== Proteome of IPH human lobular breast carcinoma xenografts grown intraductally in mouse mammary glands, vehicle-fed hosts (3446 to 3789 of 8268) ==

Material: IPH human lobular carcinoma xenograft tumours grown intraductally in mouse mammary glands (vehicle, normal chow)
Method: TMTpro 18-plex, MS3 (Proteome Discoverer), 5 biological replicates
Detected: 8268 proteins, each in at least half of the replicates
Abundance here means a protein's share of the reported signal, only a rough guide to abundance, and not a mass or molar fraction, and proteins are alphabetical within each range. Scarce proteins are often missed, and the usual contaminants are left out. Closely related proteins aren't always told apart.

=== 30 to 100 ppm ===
gene_name	matched_species
ABCA12	Homo sapiens
ABCC1	Homo sapiens
ABLIM1	Homo sapiens
ABRAXAS2	Homo sapiens
Acad10	Mus musculus
ADK	Homo sapiens
ADPRS	Homo sapiens
Adss2	Mus musculus
AHCTF1	Homo sapiens
AKAP8L	Homo sapiens
ALCAM	Homo sapiens
ALDH18A1	Homo sapiens
Aldh3a2	Mus musculus
Aldh3b2	Mus musculus
ALG8	Homo sapiens
ANAPC1	Homo sapiens
ANKZF1	Homo sapiens
ANO10	Homo sapiens
Aox1	Mus musculus
AP2S1	Homo sapiens
Apool	Mus musculus
ARFGAP3	Homo sapiens
ARHGEF18	Homo sapiens
ARL8B	Homo sapiens
Arpc5	Mus musculus
Arsb	Mus musculus
ASNS	Homo sapiens
Atp1b3	Mus musculus
Atp2a2	Mus musculus
Atp5pd	Mus musculus
Atp5po	Mus musculus
Atp6v1d	Mus musculus
AUP1	Homo sapiens
BDH1	Homo sapiens
BECN1	Homo sapiens
BLMH	Homo sapiens
BPGM	Homo sapiens
BPHL	Homo sapiens
BUD31	Homo sapiens
Casq1	Mus musculus
Cbr1	Mus musculus
CBX8	Homo sapiens
Cd2ap	Mus musculus
CD9	Homo sapiens
Cds2	Mus musculus
CEACAM5	Homo sapiens
Cemip2	Mus musculus
Chmp2b	Mus musculus
CHMP4A	Homo sapiens
Ciapin1	Mus musculus
CLASP1	Homo sapiens
CLDN3	Homo sapiens
CLIC4	Homo sapiens
CLPTM1	Homo sapiens
Cmpk1	Mus musculus
CNOT11	Homo sapiens
COBLL1	Homo sapiens
COG8	Homo sapiens
COMMD10	Homo sapiens
Comt	Mus musculus
CPNE3	Homo sapiens
Cpped1	Mus musculus
CPSF3	Homo sapiens
Crip2	Mus musculus
CROT	Homo sapiens
Cryz	Mus musculus
Ctr9	Mus musculus
Cwc15	Mus musculus
DCTN1	Homo sapiens
DCTN3	Homo sapiens
Dcxr	Mus musculus
Ddx21	Mus musculus
DHX36	Homo sapiens
DIS3L2	Homo sapiens
Dnajb4	Mus musculus
DNAJC7	Homo sapiens
Dnajc8	Mus musculus
DNPH1	Homo sapiens
Dpep1	Mus musculus
DPH3	Homo sapiens
Dusp3	Mus musculus
Dync1li2	Mus musculus
EDC3	Homo sapiens
EED	Homo sapiens
Ehd3	Mus musculus
EIF2B4	Homo sapiens
EMG1	Homo sapiens
Epcam	Mus musculus
ERBB3	Homo sapiens
FAM120A	Mus musculus
Fcgrt	Mus musculus
FKBP2	Homo sapiens
FKBPL	Homo sapiens
Gan	Mus musculus
Gbp2	Mus musculus
GIGYF1	Homo sapiens
Glud1	Mus musculus
GNPAT	Homo sapiens
Gns	Mus musculus
Golim4	Mus musculus
Golm1	Mus musculus
GPCPD1	Homo sapiens
GPKOW	Homo sapiens
GPR107	Homo sapiens
GRHL1	Homo sapiens
GRK2	Homo sapiens
GRWD1	Homo sapiens
GTPBP6	Homo sapiens
Hadh	Mus musculus
Hcls1	Mus musculus
Hdac1	Mus musculus
HINT1	Homo sapiens
HINT2	Homo sapiens
Hs1bp3	Mus musculus
HYI	Homo sapiens
Ikbip	Mus musculus
IKBKG	Homo sapiens
Il1rap	Mus musculus
INF2	Homo sapiens
IRF2BPL	Homo sapiens
Isg15	Mus musculus
ISYNA1	Homo sapiens
Itih3	Mus musculus
Itih5	Mus musculus
Kank2	Mus musculus
Khsrp	Mus musculus
KIAA1143	Homo sapiens
KIF11	Homo sapiens
Kif1b	Mus musculus
Ktn1	Mus musculus
LAMC1	Homo sapiens
Lars1	Mus musculus
LGALS8	Homo sapiens
Lgals9	Mus musculus
Lmna	Mus musculus
Lpcat3	Mus musculus
Lpp	Mus musculus
LRCH4	Homo sapiens
LRG1	Homo sapiens
LRRC40	Homo sapiens
Lrrc59	Mus musculus
LYPD3	Homo sapiens
MANBA	Homo sapiens
Map2k7	Mus musculus
MBP	Homo sapiens
MDC1	Homo sapiens
Mecp2	Mus musculus
MED25	Homo sapiens
MED29	Homo sapiens
MEPCE	Homo sapiens
Mettl9	Mus musculus
Mfap1b	Mus musculus
MFF	Homo sapiens
MIDEAS	Homo sapiens
MIOS	Homo sapiens
MPHOSPH6	Homo sapiens
MPP7	Homo sapiens
MRPL3	Homo sapiens
MRPL4	Homo sapiens
MRPS23	Homo sapiens
MRPS27	Homo sapiens
Mtap	Mus musculus
MTARC2	Homo sapiens
MTCL2	Homo sapiens
MTHFS	Homo sapiens
MTR	Homo sapiens
MTX1	Homo sapiens
Mug1	Mus musculus
Mvd	Mus musculus
MYCBP	Homo sapiens
Myh4	Mus musculus
Myl11	Mus musculus
MYO5C	Homo sapiens
Myom1	Mus musculus
NAA35	Homo sapiens
NACC1	Homo sapiens
Nadk	Mus musculus
Naxe	Mus musculus
NCAM1	Homo sapiens
NCDN	Homo sapiens
Nckap1l	Mus musculus
NDUFAF4	Homo sapiens
NDUFB7	Homo sapiens
Ndufc2	Mus musculus
NEDD1	Homo sapiens
NEK7	Homo sapiens
NELFA	Homo sapiens
Nf1	Mus musculus
NFS1	Homo sapiens
NFX1	Homo sapiens
NIFK	Homo sapiens
Nme2	Mus musculus
NOL6	Homo sapiens
NR2C2AP	Homo sapiens
Nrp1	Mus musculus
Nt5c	Mus musculus
NUDT3	Homo sapiens
NUP160	Homo sapiens
OGA	Homo sapiens
Oplah	Mus musculus
P3h1	Mus musculus
Pak2	Mus musculus
PAK4	Homo sapiens
PARP14	Homo sapiens
PAWR	Homo sapiens
PBK	Homo sapiens
Pck2	Mus musculus
PCNP	Homo sapiens
PCYT2	Homo sapiens
PDCD11	Homo sapiens
PDHX	Homo sapiens
PDK3	Homo sapiens
Pdlim4	Mus musculus
Pea15	Mus musculus
PEG10	Homo sapiens
PFKP	Homo sapiens
Pgls	Mus musculus
Pgm3	Mus musculus
Pgrmc1	Mus musculus
Phldb1	Mus musculus
Pi16	Mus musculus
PKP4	Homo sapiens
PLCD1	Homo sapiens
PLEKHA6	Homo sapiens
PLGRKT	Homo sapiens
Plpbp	Mus musculus
PNISR	Homo sapiens
POLDIP2	Homo sapiens
POLR2D	Homo sapiens
Polr2j	Mus musculus
PPM1F	Homo sapiens
PPP1CA	Homo sapiens
PPP5C	Homo sapiens
PRKACA	Homo sapiens
Prkacb	Mus musculus
PRMT5	Homo sapiens
PRPF40A	Homo sapiens
PSMA4	Homo sapiens
PSMB6	Homo sapiens
Psmd13	Mus musculus
PSME3IP1	Homo sapiens
PSMF1	Homo sapiens
Ptbp1	Mus musculus
Ptpa	Mus musculus
PTPRF	Homo sapiens
QTRT2	Homo sapiens
RAB12	Homo sapiens
RAB13	Homo sapiens
RAB27A	Homo sapiens
Rab3il1	Mus musculus
RAB6D	Homo sapiens
RABEP2	Homo sapiens
RAD23A	Homo sapiens
RASA1	Homo sapiens
RAVER1	Homo sapiens
RBCK1	Homo sapiens
RBM22	Homo sapiens
RBMXL1	Homo sapiens
RCOR3	Homo sapiens
RHOB	Homo sapiens
RINT1	Homo sapiens
Rpl18	Mus musculus
RPL7L1	Homo sapiens
Rplp0	Mus musculus
RPLP0	Homo sapiens
RPRD2	Homo sapiens
RPS28	Homo sapiens
RUVBL2	Homo sapiens
S100a11	Mus musculus
Sae1	Mus musculus
SAP18	Homo sapiens
Sars1	Mus musculus
SCARB1	Homo sapiens
SELENOW	Homo sapiens
SEPTIN11	Homo sapiens
Serbp1	Mus musculus
SFT2D3	Homo sapiens
SGF29	Homo sapiens
Sh3bgr	Mus musculus
SLAIN2	Homo sapiens
Slmap	Mus musculus
SMARCA5	Homo sapiens
SMARCE1	Homo sapiens
Snap23	Mus musculus
SNAP23	Homo sapiens
SNPH	Homo sapiens
SNRPA	Homo sapiens
Sod1	Mus musculus
SOWAHC	Homo sapiens
Sparc	Mus musculus
SPIN1	Homo sapiens
SPINT1	Homo sapiens
Spp1	Mus musculus
SRBD1	Homo sapiens
SRC	Homo sapiens
ST3GAL1	Homo sapiens
STBD1	Homo sapiens
STK4	Homo sapiens
STOML2	Homo sapiens
STX12	Homo sapiens
SUPT6H	Homo sapiens
SYTL2	Homo sapiens
TAMM41	Homo sapiens
Tardbp	Mus musculus
TBC1D1	Homo sapiens
TBC1D9	Homo sapiens
THEM4	Homo sapiens
THOC1	Homo sapiens
THTPA	Homo sapiens
Thumpd1	Mus musculus
TMEM120A	Homo sapiens
TMEM30A	Homo sapiens
Tmem30a	Mus musculus
TNRC6B	Homo sapiens
Trappc6b	Mus musculus
TRIM24	Homo sapiens
TRIP6	Homo sapiens
TRMT6	Homo sapiens
TSC1	Homo sapiens
TST	Homo sapiens
Twf1	Mus musculus
Txn2	Mus musculus
Ube2q1	Mus musculus
UBE3A	Homo sapiens
UBE3C	Homo sapiens
Ublcp1	Mus musculus
UBXN1	Homo sapiens
Uggt1	Mus musculus
UNK	Homo sapiens
UQCRQ	Homo sapiens
VAC14	Homo sapiens
VCAM1	Homo sapiens
Vcan	Mus musculus
VDAC2	Homo sapiens
Vps35	Mus musculus
VPS52	Homo sapiens
WASHC2C	Homo sapiens
WASHC3	Homo sapiens
WBP11	Homo sapiens
WTAP	Homo sapiens
XPNPEP1	Homo sapiens
YTHDF2	Homo sapiens
ZC3H11A	Homo sapiens
ZNF428	Homo sapiens